**uggt-1 – UDP-Glucose Glycoprotein glucosylTransferase in Caenorhabditis elegans**

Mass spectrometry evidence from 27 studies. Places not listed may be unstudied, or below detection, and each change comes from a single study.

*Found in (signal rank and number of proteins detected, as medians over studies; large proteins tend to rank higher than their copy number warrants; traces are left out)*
  young adult; #420 of 5200 (2 studies)
  larva; #360 of 3300 (1 study)
  whole animal; #520 of 4700 (4 studies, 450 to 570)
  intestine; #400 of 2100 (1 study)
  dauer larva; #600 of 3100 (1 study)
  L4 larva; #560 of 1700 (1 study)
  whole body; #1000 of 4700 (7 studies, 250 to 1600)
  whole organism; #1100 of 4100 (6 studies, 490 to 1700)
  adult worm; #1000 of 2100 (1 study)
  embryo; #1000 of 1900 (1 study)
  gonad; #1400 of 2500 (1 study)

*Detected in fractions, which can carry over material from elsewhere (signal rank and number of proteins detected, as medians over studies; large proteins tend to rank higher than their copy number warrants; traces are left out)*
  whole-animal lysate, soluble fraction; #490 of 4000 (1 study)
  whole animal, insoluble fraction; #640 of 3900 (1 study)
  whole animal, polysomes; #620 of 2900 (1 study)

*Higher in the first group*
  insoluble fraction of lysate from non-synchronized hsp-17 deletion Caenorhabditis elegans heated at 37 °C | added Sip1 vs no added chaperone | 2.7× (n=4)

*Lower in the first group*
  single whole adult Caenorhabditis elegans worms | adult day 10 vs adult day 1 | 2× (n=10)
  single whole adult Caenorhabditis elegans worms | adult day 10 vs adult day 5 | 1.7× (n=10)
  whole L1 larvae of Caenorhabditis elegans (wild type N2) | UV-B (60 mJ/cm2, 6 h) vs mock treatment | 1.7× (n=5)
  whole L1 larvae of Caenorhabditis elegans lin-52(n771) mutants | UV-B (60 mJ/cm2, 6 h) vs mock treatment | 1.7× (n=5)

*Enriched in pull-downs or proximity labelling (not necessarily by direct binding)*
  antiserum co-immunoprecipitations from lysate of mixed-stage Caenorhabditis elegans worms | Sip1 pull-down vs pre-immune serum control, at 37 °C | 9× (n=3)
  antiserum co-immunoprecipitations from lysate of mixed-stage Caenorhabditis elegans worms | Hsp16.2 pull-down vs pre-immune serum control, at 37 °C | 8.5× (n=3)

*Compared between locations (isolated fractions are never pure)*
  Caenorhabditis elegans | gonad vs intestine, single-worm tissue | 9.9× lower (n=6)
  Caenorhabditis elegans | gonad vs intestine, tissue pooled from five worms | 8.6× lower (n=4)
  Caenorhabditis elegans | gonad vs intestine | 12× lower (n=3)